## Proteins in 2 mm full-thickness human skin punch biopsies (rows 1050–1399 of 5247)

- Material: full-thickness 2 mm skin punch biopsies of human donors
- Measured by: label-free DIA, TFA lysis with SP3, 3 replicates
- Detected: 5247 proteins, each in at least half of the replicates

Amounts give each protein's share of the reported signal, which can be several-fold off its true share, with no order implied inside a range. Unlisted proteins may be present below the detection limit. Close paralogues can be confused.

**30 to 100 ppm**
Symbol	Protein id	Protein
A2ML1	A8K2U0	Alpha-2-macroglobulin-like protein 1
ABCF3	Q9NUQ8	ATP-binding cassette sub-family F member 3
ABHD14B	Q96IU4	Putative protein-lysine deacylase ABHD14B
ABI3	Q9P2A4	ABI gene family member 3
ACBD5	Q5T8D3	Acyl-CoA-binding domain-containing protein 5
ACSS1	Q9NUB1	Acetyl-coenzyme A synthetase 2-like, mitochondrial
ADD3	Q9UEY8	Gamma-adducin
ADK	P55263	Adenosine kinase
AFG3L2	Q9Y4W6	Mitochondrial inner membrane m-AAA protease component AFG3L2
AHCTF1	Q8WYP5	Protein ELYS
AIFM1	O95831	Apoptosis-inducing factor 1, mitochondrial
AK1	P00568	Adenylate kinase isoenzyme 1
AK3	Q9UIJ7	GTP:AMP phosphotransferase AK3, mitochondrial
AKR1B1	P15121	Aldo-keto reductase family 1 member B1
AKR1C3	P42330	Aldo-keto reductase family 1 member C3
ALDH7A1	P49419	Alpha-aminoadipic semialdehyde dehydrogenase
AMBP	P02760	Protein AMBP
ANKS1A	Q92625	Ankyrin repeat and SAM domain-containing protein 1A
AP2B1	P63010	AP-2 complex subunit beta
API5	Q9BZZ5	Apoptosis inhibitor 5
APOC3	P02656	Apolipoprotein C-III
APOL1	O14791	Apolipoprotein L1
ARAP1	Q96P48	Arf-GAP with Rho-GAP domain, ANK repeat and PH domain-containing protein 1
ARF4	P18085	ADP-ribosylation factor 4
ARHGAP1	Q07960	Rho GTPase-activating protein 1
ARHGEF6	Q15052	Rho guanine nucleotide exchange factor 6
ARL8B	Q9NVJ2	ADP-ribosylation factor-like protein 8B
ARPC5L	Q9BPX5	Actin-related protein 2/3 complex subunit 5-like protein
ASAH1	Q13510	Acid ceramidase
ASPH	Q12797	Aspartyl/asparaginyl beta-hydroxylase
ATP1B3	P54709	Sodium/potassium-transporting ATPase subunit beta-3
ATP5MG	O75964	ATP synthase F(0) complex subunit g, mitochondrial
ATP6V1A	P38606	V-type proton ATPase catalytic subunit A
ATP6V1B2	P21281	V-type proton ATPase subunit B, brain isoform
ATP6V1E1	P36543	V-type proton ATPase subunit E 1
BCAP31	P51572	B-cell receptor-associated protein 31
BCAS2	O75934	Pre-mRNA-splicing factor SPF27
BCLAF1	Q9NYF8	Bcl-2-associated transcription factor 1
BICD2	Q8TD16	Protein bicaudal D homolog 2
BOP1	Q14137	Ribosome biogenesis protein BOP1
BTF3	P20290	Transcription factor BTF3
C1QB	P02746	Complement C1q subcomponent subunit B
C6	P13671	Complement component C6
CALU	O43852	Calumenin
CAPN2	P17655	Calpain-2 catalytic subunit
CAVIN2	O95810	Caveolae-associated protein 2
CBR3	O75828	Carbonyl reductase [NADPH] 3
CCS	O14618	Copper chaperone for superoxide dismutase
CCT5	P48643	T-complex protein 1 subunit epsilon
CD34	P28906	Hematopoietic progenitor cell antigen CD34
CDC37	Q16543	Hsp90 co-chaperone Cdc37
CDH13	P55290	Cadherin-13
CDSN	Q15517	Corneodesmosin
CES1	P23141	Liver carboxylesterase 1
CHD4	Q14839	Chromodomain-helicase-DNA-binding protein 4
CLIC4	Q9Y696	Chloride intracellular channel protein 4
CLTA	P09496	Clathrin light chain A
CLTB	P09497	Clathrin light chain B
CNDP2	Q96KP4	Cytosolic non-specific dipeptidase
COL18A1	P39060	Collagen alpha-1(XVIII) chain
COL6A6	A6NMZ7	Collagen alpha-6(VI) chain
COPA	P53621	Coatomer subunit alpha
COPB1	P53618	Coatomer subunit beta
CORO1B	Q9BR76	Coronin-1B
COTL1	Q14019	Coactosin-like protein
COX6A1	P12074	Cytochrome c oxidase subunit 6A1, mitochondrial
CPSF7	Q8N684	Cleavage and polyadenylation specificity factor subunit 7
CPVL	Q9H3G5	Probable serine carboxypeptidase CPVL
CRYBG1	Q9Y4K1	Beta/gamma crystallin domain-containing protein 1
CTSH	P09668	Pro-cathepsin H
CTSV	O60911	Cathepsin L2
CUL5	Q93034	Cullin-5
CUTA	O60888	Protein CutA
CYC1	P08574	Cytochrome c1, heme protein, mitochondrial
CYCS	P99999	Cytochrome c
CZIB	Q9NWV4	CXXC motif containing zinc binding protein
DCTN2	Q13561	Dynactin subunit 2
DDAH2	O95865	Putative hydrolase DDAH2
DDB1	Q16531	DNA damage-binding protein 1
DDT	P30046	D-dopachrome decarboxylase
DGLUCY	Q7Z3D6	D-glutamate cyclase, mitochondrial
DHRS1	Q96LJ7	Dehydrogenase/reductase SDR family member 1
DHRS7B	Q6IAN0	Dehydrogenase/reductase SDR family member 7B
DNAJA1	P31689	DnaJ homolog subfamily A member 1
DNAJB1	P25685	DnaJ homolog subfamily B member 1
DNPEP	Q9ULA0	Aspartyl aminopeptidase
DPP7	Q9UHL4	Dipeptidyl peptidase 2
DRG1	Q9Y295	Developmentally-regulated GTP-binding protein 1
DSG3	P32926	Desmoglein-3
DUT	P33316	Deoxyuridine 5'-triphosphate nucleotidohydrolase, mitochondrial
DYNC1LI1	Q9Y6G9	Cytoplasmic dynein 1 light intermediate chain 1
DYNC1LI2	O43237	Cytoplasmic dynein 1 light intermediate chain 2
DYNLL2	Q96FJ2	Dynein light chain 2, cytoplasmic
EIF3L	Q9Y262	Eukaryotic translation initiation factor 3 subunit L
EIF4B	P23588	Eukaryotic translation initiation factor 4B
EIF5B	O60841	Eukaryotic translation initiation factor 5B
ELP4	Q96EB1	Elongator complex protein 4
EMD	P50402	Emerin
EML4	Q9HC35	Echinoderm microtubule-associated protein-like 4
EPB41L2	O43491	Band 4.1-like protein 2
EPRS1	P07814	Bifunctional glutamate/proline--tRNA ligase
ERAP1	Q9NZ08	Endoplasmic reticulum aminopeptidase 1
ERH	P84090	Enhancer of rudimentary homolog
ERMP1	Q7Z2K6	Endoplasmic reticulum metallopeptidase 1
ETFA	P13804	Electron transfer flavoprotein subunit alpha, mitochondrial
EXOC2	Q96KP1	Exocyst complex component 2
FASN	P49327	Fatty acid synthase
FBLN5	Q9UBX5	Fibulin-5
FERMT3	Q86UX7	Fermitin family homolog 3
FH	P07954	Fumarate hydratase, mitochondrial
FIS1	Q9Y3D6	Mitochondrial fission 1 protein
FLII	Q13045	Protein flightless-1 homolog
G3BP1	Q13283	Ras GTPase-activating protein-binding protein 1
G3BP2	Q9UN86	Ras GTPase-activating protein-binding protein 2
GAPVD1	Q14C86	GTPase-activating protein and VPS9 domain-containing protein 1
GART	P22102	Trifunctional purine biosynthetic protein adenosine-3
GATD3	P0DPI2	Glutamine amidotransferase-like class 1 domain-containing protein 3, mitochondrial
GBE1	Q04446	1,4-alpha-glucan-branching enzyme
GDI1	P31150	Rab GDP dissociation inhibitor alpha
GFUS	Q13630	GDP-L-fucose synthase
GJA1	P17302	Gap junction alpha-1 protein
GLTP	Q9NZD2	Glycolipid transfer protein
GNA13	Q14344	Guanine nucleotide-binding protein subunit alpha-13
GNAI3	P08754	Guanine nucleotide-binding protein G(i) subunit alpha-3
GNPDA1	P46926	Glucosamine-6-phosphate deaminase 1
GPX1	P07203	Glutathione peroxidase 1
GSR	P00390	Glutathione reductase, mitochondrial
GSTT1	P30711	Glutathione S-transferase theta-1
GSTZ1	O43708	Maleylacetoacetate isomerase
GTF3C3	Q9Y5Q9	General transcription factor 3C polypeptide 3
H2BC13	Q99880	Histone H2B type 1-L
HECA	Q9UBI9	Headcase protein homolog
HEXB	P07686	Beta-hexosaminidase subunit beta
HGSNAT	Q68CP4	Heparan-alpha-glucosaminide N-acetyltransferase
HINT2	Q9BX68	Adenosine 5'-monophosphoramidase HINT2
HIP1R	O75146	Huntingtin-interacting protein 1-related protein
HLA-C	P10321	HLA class I histocompatibility antigen, C alpha chain
HNRNPAB	Q99729	Heterogeneous nuclear ribonucleoprotein A/B
HNRNPDL	O14979	Heterogeneous nuclear ribonucleoprotein D-like
HPGD	P15428	15-hydroxyprostaglandin dehydrogenase [NAD(+)]
HSPA14	Q0VDF9	Heat shock 70 kDa protein 14
HSPA4L	O95757	Heat shock 70 kDa protein 4L
HUWE1	Q7Z6Z7	E3 ubiquitin-protein ligase HUWE1
IDH1	O75874	Isocitrate dehydrogenase [NADP] cytoplasmic
IGHG4	P01861	Immunoglobulin heavy constant gamma 4
IGHV3-30/IGHV3-30-5	P01768	Immunoglobulin heavy variable 3-30
IGHV3-7	P01780	Immunoglobulin heavy variable 3-7
IGLV1-51	P01701	Immunoglobulin lambda variable 1-51
IGLV3-21	P80748	Immunoglobulin lambda variable 3-21
IGSF3	O75054	Immunoglobulin superfamily member 3
IL18	Q14116	Interleukin-18
IMPA2	O14732	Inositol monophosphatase 2
ITGA2	P17301	Integrin alpha-2
ITGA6	P23229	Integrin alpha-6
ITGB4	P16144	Integrin beta-4
ITPRID2	P28290	Protein ITPRID2
KDM3B	Q7LBC6	Lysine-specific demethylase 3B
KPNA6	O60684	Importin subunit alpha-7
KRAS	P01116	GTPase KRas
KRT18	P05783	Keratin, type I cytoskeletal 18
KRT9	P35527	Keratin, type I cytoskeletal 9
KRTDAP	P60985	Keratinocyte differentiation-associated protein
LAD1	O00515	Ladinin-1
LAMA4	Q16363	Laminin subunit alpha-4
LAMC1	P11047	Laminin subunit gamma-1
LEMD2	Q8NC56	LEM domain-containing protein 2
LIMA1	Q9UHB6	LIM domain and actin-binding protein 1
LMAN1	P49257	Protein ERGIC-53
LMOD1	P29536	Leiomodin-1
LPP	Q93052	Lipoma-preferred partner
LYPD3	O95274	Ly6/PLAUR domain-containing protein 3
MACF1	Q9UPN3	Microtubule-actin cross-linking factor 1, isoforms 1/2/3/4/5
MAOA	P21397	Amine oxidase [flavin-containing] A
MAP2	P11137	Microtubule-associated protein 2
MATR3	P43243	Matrin-3
MDP1	Q86V88	Magnesium-dependent phosphatase 1
ME1	P48163	NADP-dependent malic enzyme
MLEC	Q14165	Malectin
MPST	P25325	3-mercaptopyruvate sulfurtransferase
MTA2	O94776	Metastasis-associated protein MTA2
MYCBP2	O75592	E3 ubiquitin-protein ligase MYCBP2
MYOF	Q9NZM1	Myoferlin
NAPA	P54920	Alpha-soluble NSF attachment protein
NDUFA10	O95299	NADH dehydrogenase [ubiquinone] 1 alpha subcomplex subunit 10, mitochondrial
NDUFA11	Q86Y39	NADH dehydrogenase [ubiquinone] 1 alpha subcomplex subunit 11
NDUFA13	Q9P0J0	NADH dehydrogenase [ubiquinone] 1 alpha subcomplex subunit 13
NDUFS2	O75306	NADH dehydrogenase [ubiquinone] iron-sulfur protein 2, mitochondrial
NHLRC2	Q8NBF2	NHL repeat-containing protein 2
NID1	P14543	Nidogen-1
NIT2	Q9NQR4	Omega-amidase NIT2
NOP58	Q9Y2X3	Nucleolar protein 58
NPEPPS	P55786	Puromycin-sensitive aminopeptidase
NRM	Q8IXM6	Nurim
NSF	P46459	Vesicle-fusing ATPase
NSFL1C	Q9UNZ2	NSFL1 cofactor p47
NSUN2	Q08J23	RNA cytosine C(5)-methyltransferase NSUN2
NUP107	P57740	Nuclear pore complex protein Nup107
NUP210	Q8TEM1	Nuclear pore membrane glycoprotein 210
OLA1	Q9NTK5	Obg-like ATPase 1
PABPC4	Q13310	Polyadenylate-binding protein 4
PAFAH1B1	P43034	Platelet-activating factor acetylhydrolase IB subunit beta
PAFAH1B2	P68402	Platelet-activating factor acetylhydrolase IB subunit alpha2
PALMD	Q9NP74	Palmdelphin
PCMT1	P22061	Protein-L-isoaspartate(D-aspartate) O-methyltransferase
PCOLCE	Q15113	Procollagen C-endopeptidase enhancer 1
PDCD4	Q53EL6	Programmed cell death protein 4
PDCD5	O14737	Programmed cell death protein 5
PDIA4	P13667	Protein disulfide-isomerase A4
PDLIM5	Q96HC4	PDZ and LIM domain protein 5
PEA15	Q15121	Astrocytic phosphoprotein PEA-15
PFKL	P17858	ATP-dependent 6-phosphofructokinase, liver type
PGD	P52209	6-phosphogluconate dehydrogenase, decarboxylating
PGM1	P36871	Phosphoglucomutase-1
PGM2	Q96G03	Phosphopentomutase
PGM5	Q15124	Phosphoglucomutase-like protein 5
PHPT1	Q9NRX4	14 kDa phosphohistidine phosphatase
PIN1	Q13526	Peptidyl-prolyl cis-trans isomerase NIMA-interacting 1
PITHD1	Q9GZP4	PITH domain-containing protein 1
PLA2G4A	P47712	Cytosolic phospholipase A2
PLCG2	P16885	1-phosphatidylinositol 4,5-bisphosphate phosphodiesterase gamma-2
PLG	P00747	Plasminogen
PLXNB2	O15031	Plexin-B2
PML	P29590	Protein PML
PMVK	Q15126	Phosphomevalonate kinase
PPA1	Q15181	Inorganic pyrophosphatase
PPA2	Q9H2U2	Inorganic pyrophosphatase 2, mitochondrial
PPAT	Q06203	Amidophosphoribosyltransferase
PPIE	Q9UNP9	Peptidyl-prolyl cis-trans isomerase E
PPIL1	Q9Y3C6	Peptidyl-prolyl cis-trans isomerase-like 1
PPP1R14C	Q8TAE6	Protein phosphatase 1 regulatory subunit 14C
PPP1R9B	Q96SB3	Neurabin-2
PPP2R2A	P63151	Serine/threonine-protein phosphatase 2A 55 kDa regulatory subunit B alpha isoform
PPP3CB	P16298	Serine/threonine-protein phosphatase 2B catalytic subunit beta isoform
PPP5C	P53041	Serine/threonine-protein phosphatase 5
PRKAR2A	P13861	cAMP-dependent protein kinase type II-alpha regulatory subunit
PRPF6	O94906	Pre-mRNA-processing factor 6
PRPF8	Q6P2Q9	Pre-mRNA-processing-splicing factor 8
PRRC2A	P48634	Protein PRRC2A
PSMB3	P49720	Proteasome subunit beta type-3
PSMB7	Q99436	Proteasome subunit beta type-7
PSMC2	P35998	26S proteasome regulatory subunit 7
PSMD11	O00231	26S proteasome non-ATPase regulatory subunit 11
PSMD8	P48556	26S proteasome non-ATPase regulatory subunit 8
PSME2	Q9UL46	Proteasome activator complex subunit 2
PTGES2	Q9H7Z7	Prostaglandin E synthase 2
PTGES3	Q15185	Prostaglandin E synthase 3
PTGFRN	Q9P2B2	Prostaglandin F2 receptor negative regulator
PTPN1	P18031	Tyrosine-protein phosphatase non-receptor type 1
PTPN3	P26045	Tyrosine-protein phosphatase non-receptor type 3
PTPRC	P08575	Receptor-type tyrosine-protein phosphatase C
PUF60	Q9UHX1	Poly(U)-binding-splicing factor PUF60
PURA	Q00577	Transcriptional activator protein Pur-alpha
PYCARD	Q9ULZ3	Apoptosis-associated speck-like protein containing a CARD
QDPR	P09417	Dihydropteridine reductase
QSOX1	O00391	Sulfhydryl oxidase 1
RAB18	Q9NP72	Ras-related protein Rab-18
RAB21	Q9UL25	Ras-related protein Rab-21
RAB2A	P61019	Ras-related protein Rab-2A
RAB3D	O95716	Ras-related protein Rab-3D
RAB6A	P20340	Ras-related protein Rab-6A
RAB8A	P61006	Ras-related protein Rab-8A
RANBP1	P43487	Ran-specific GTPase-activating protein
RAP1B	P61224	Ras-related protein Rap-1b
RBBP7	Q16576	Histone-binding protein RBBP7
RBP4	P02753	Retinol-binding protein 4
RCN1	Q15293	Reticulocalbin-1
RCOR3	Q9P2K3	REST corepressor 3
RHOG	P84095	Rho-related GTP-binding protein RhoG
RPA2	P15927	Replication protein A 32 kDa subunit
RPS29	P62273	Small ribosomal subunit protein uS14
RRP9	O43818	U3 small nucleolar RNA-interacting protein 2
RSU1	Q15404	Ras suppressor protein 1
RUVBL2	Q9Y230	RuvB-like 2
SAFB	Q15424	Scaffold attachment factor B1
SARNP	P82979	SAP domain-containing ribonucleoprotein
SARS1	P49591	Serine--tRNA ligase, cytoplasmic
SCARB2	Q14108	Lysosome membrane protein 2
SCO1	O75880	Protein SCO1 homolog, mitochondrial
SDC4	P31431	Syndecan-4
SERPINB6	P35237	Serpin B6
SF3B1	O75533	Splicing factor 3B subunit 1
SGTA	O43765	Small glutamine-rich tetratricopeptide repeat-containing protein alpha
SHPK	Q9UHJ6	Sedoheptulokinase
SKP1	P63208	S-phase kinase-associated protein 1
SLC25A11	Q02978	Mitochondrial 2-oxoglutarate/malate carrier protein
SLC25A12	O75746	Electrogenic aspartate/glutamate antiporter SLC25A12, mitochondrial
SLC25A24	Q6NUK1	Mitochondrial adenyl nucleotide antiporter SLC25A24
SNRNP200	O75643	U5 small nuclear ribonucleoprotein 200 kDa helicase
SNRPA	P09012	U1 small nuclear ribonucleoprotein A
SNRPD1	P62314	Small nuclear ribonucleoprotein Sm D1
SNRPE	P62304	Small nuclear ribonucleoprotein E
SNU13	P55769	NHP2-like protein 1
SNX3	O60493	Sorting nexin-3
SON	P18583	Protein SON
SP100	P23497	Nuclear autoantigen Sp-100
SPTA1	P02549	Spectrin alpha chain, erythrocytic 1
SQOR	Q9Y6N5	Sulfide:quinone oxidoreductase, mitochondrial
SRP68	Q9UHB9	Signal recognition particle subunit SRP68
ST14	Q9Y5Y6	Suppressor of tumorigenicity 14 protein
STAM2	O75886	Signal transducing adapter molecule 2
STAT6	P42226	Signal transducer and activator of transcription 6
SUCLG1	P53597	Succinate--CoA ligase [ADP/GDP-forming] subunit alpha, mitochondrial
SUGT1	Q9Y2Z0	Protein SGT1 homolog
SUN1	O94901	SUN domain-containing protein 1
SUPT5H	O00267	Transcription elongation factor SPT5
SUPT6H	Q7KZ85	Transcription elongation factor SPT6
SYPL1	Q16563	Synaptophysin-like protein 1
TGM3	Q08188	Protein-glutamine gamma-glutamyltransferase E
THBS1	P07996	Thrombospondin-1
THEM5	Q8N1Q8	Acyl-coenzyme A thioesterase THEM5
THUMPD1	Q9NXG2	THUMP domain-containing protein 1
TM7SF2	O76062	Delta(14)-sterol reductase TM7SF2
TMED2	Q15363	Transmembrane emp24 domain-containing protein 2
TMED9	Q9BVK6	Transmembrane emp24 domain-containing protein 9
TMEM109	Q9BVC6	Voltage-gated monoatomic cation channel TMEM109
TMEM87A	Q8NBN3	Transmembrane protein 87A
TMX1	Q9H3N1	Thioredoxin-related transmembrane protein 1
TNKS1BP1	Q9C0C2	182 kDa tankyrase-1-binding protein
TNS1	Q9HBL0	Tensin-1
TPD52	P55327	Tumor protein D52
TPD52L2	O43399	Tumor protein D54
TPM4	P67936	Tropomyosin alpha-4 chain
TPPP	O94811	Tubulin polymerization-promoting protein
TRA2B	P62995	Transformer-2 protein homolog beta
TRAPPC1	Q9Y5R8	Trafficking protein particle complex subunit 1
TRIM25	Q14258	E3 ubiquitin/ISG15 ligase TRIM25
TRIM28	Q13263	Transcription intermediary factor 1-beta
TRIP10	Q15642	Cdc42-interacting protein 4
TRIP6	Q15654	Thyroid receptor-interacting protein 6
TSN	Q15631	Translin
TSPO	P30536	Translocator protein
TWF2	Q6IBS0	Twinfilin-2
TYMP	P19971	Thymidine phosphorylase
UACA	Q9BZF9	Uveal autoantigen with coiled-coil domains and ankyrin repeats
UBA2	Q9UBT2	SUMO-activating enzyme subunit 2
UBE3A	Q05086	Ubiquitin-protein ligase E3A
UGP2	Q16851	UTP--glucose-1-phosphate uridylyltransferase
UQCRFS1	P47985	Cytochrome b-c1 complex subunit Rieske, mitochondrial
USP5	P45974	Ubiquitin carboxyl-terminal hydrolase 5
VAPA	Q9P0L0	Vesicle-associated membrane protein-associated protein A
VASN	Q6EMK4	Vasorin
VBP1	P61758	Prefoldin subunit 3
VDAC3	Q9Y277	Non-selective voltage-gated ion channel VDAC3
VPS18	Q9P253	Vacuolar protein sorting-associated protein 18 homolog
VPS26A	O75436	Vacuolar protein sorting-associated protein 26A
VPS28	Q9UK41	Vacuolar protein sorting-associated protein 28 homolog
VPS29	Q9UBQ0	Vacuolar protein sorting-associated protein 29
VSNL1	P62760	Visinin-like protein 1
WARS1	P23381	Tryptophan--tRNA ligase, cytoplasmic
XPO1	O14980	Exportin-1